== Human HEK293 ALDH7A1-knockout cells: 20 mM N-methyl-arginine versus vehicle ==

HEK293 cells in which ALDH7A1 was disrupted by CRISPR were treated for 20-24 hours with 20 mM N-methyl-arginine or with PBS vehicle, in medium with dialyzed serum. Without ALDH7A1, piperideine-6-carboxylate (P6C) and pipecolate, which come from lysine breakdown, build up. N-methyl-arginine is an arginine analogue that limits uptake of lysine and arginine.

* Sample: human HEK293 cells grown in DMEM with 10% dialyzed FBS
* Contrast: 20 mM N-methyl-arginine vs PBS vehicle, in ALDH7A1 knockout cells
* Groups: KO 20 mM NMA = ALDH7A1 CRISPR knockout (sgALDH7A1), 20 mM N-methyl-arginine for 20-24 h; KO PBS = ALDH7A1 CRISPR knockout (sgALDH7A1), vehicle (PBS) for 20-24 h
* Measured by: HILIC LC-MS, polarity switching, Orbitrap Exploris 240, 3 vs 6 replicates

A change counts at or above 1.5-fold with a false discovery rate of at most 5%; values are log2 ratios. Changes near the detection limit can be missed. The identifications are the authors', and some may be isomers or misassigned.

Of 177 compounds compared, 11 were higher and 15 lower in “KO 20 mM NMA” than in “KO PBS”.

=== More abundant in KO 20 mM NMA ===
compound	log2 fold change	consistent replicates
Glycerophosphocholine	+2.4	3/3
4-Guanidinobutanoic acid	+2.4	3/3
beta-Glycerophosphoric acid	+2.3	3/3
Dimethylarginine	+1.8	3/3
N-Acetylneuraminic acid	+1.8	3/3
1-Methylnicotinamide	+1.1	3/3
Maleic acid	+1.1	3/3
Cysteic acid	+0.9	3/3
3-Sulfinoalanine	+0.8	3/3
N-Acetylphenylalanine	+0.7	3/3
Serine	+0.6	3/3

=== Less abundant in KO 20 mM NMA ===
compound	log2 fold change	consistent replicates
Piperideine-6-carboxylic acid or Piperideine-2-carboxylic acid	-4.0	3/3
2-Aminoadipic acid	-3.6	3/3
Guanidinoacetic acid	-3.2	3/3
Lysine	-2.8	3/3
Arginine	-2.4	3/3
N-Acetylputrescine	-2.3	3/3
Saccharopine	-2.1	3/3
Pipecolic acid	-1.7	3/3
Imidazoleacetic acid	-1.3	3/3
Orotic acid	-1.2	3/3
GABA	-1.0	3/3
Phosphocreatine	-0.9	3/3
TMP	-0.9	3/3
Argininosuccinic acid	-0.8	3/3
beta-Alanine	-0.8	3/3

P6C falls 16-fold and pipecolate 3-fold, alongside lower lysine and saccharopine, so limiting lysine entry relieves the intermediate build-up that follows ALDH7A1 loss. Arginine, guanidinoacetate and N-acetylputrescine also fall several-fold. Glycerophosphocholine and glycerophosphate rise about 5-fold.